PA14_30430 (Thiosulfate sulfurtransferase), Pseudomonas aeruginosa

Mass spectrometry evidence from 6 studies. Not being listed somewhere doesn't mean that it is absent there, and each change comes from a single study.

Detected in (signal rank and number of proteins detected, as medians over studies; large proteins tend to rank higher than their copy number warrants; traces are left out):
• pellicle biofilm; no. 970 of 1800 (1 study)
• cultured cells; no. 1700 of 2700 (5 studies, 1100 to 2700)

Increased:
• nutrient-replete growth vs 48 h nitrogen starvation — Pseudomonas aeruginosa UCBPP-PA14 cells in MOPS minimal medium — 4.1x (n=4)
• 10 h vs 1 h of growth — Pseudomonas aeruginosa PA14 liquid cultures — 1.6x (n=4)